GCN3, Translation initiation factor eIF2B subunit alpha in Saccharomyces cerevisiae

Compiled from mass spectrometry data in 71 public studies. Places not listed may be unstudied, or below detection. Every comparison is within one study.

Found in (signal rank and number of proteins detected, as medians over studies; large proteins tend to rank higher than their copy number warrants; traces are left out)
• cultured cells: rank 1300 of 3300 (65 studies, middle half 1100 to 1600)
• meiotic cells: rank 1500 of 2600 (1 study)

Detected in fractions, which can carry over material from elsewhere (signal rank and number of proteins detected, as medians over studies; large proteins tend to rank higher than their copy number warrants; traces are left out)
• cultured cells, ribosomes: rank 430 of 1900 (1 study)
• cultured cells, nucleus: rank 960 of 3400 (1 study)

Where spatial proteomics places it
• cytosol: yeast cells

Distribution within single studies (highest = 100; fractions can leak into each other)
• fractions of cultured cells: cytosol 100, 78,000 g pellet 82, 1,000 g pellet 53, 24,000 g pellet 50, down to 6,000 g pellet 36

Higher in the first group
• 42 °C for 30 min vs 25 °C, Hsf1-depleted Msn2/4-deleted cells — Saccharomyces cerevisiae anchor-away strain cells — 1.6x (n=3)

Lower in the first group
• heat stress (39 C) vs unstressed, supernatant fraction — high-speed sedimentation fractions of cross-linked lysate of Saccharomyces cerevisiae cells expressing Myc-tagged Tpk3 — 1.6x (n=3)

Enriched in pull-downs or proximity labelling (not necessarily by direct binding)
• Hsp78-GFP pull-down vs control pull-down — anti-GFP pull-downs from Saccharomyces cerevisiae cells grown in galactose medium — quantified only in WT Hsp78-GFP (n=4)
• Mcm4-GFP pull-down vs untagged control, both with MMS — GFP-trap pull-downs from Saccharomyces cerevisiae W303 cells — 2.8x (n=3)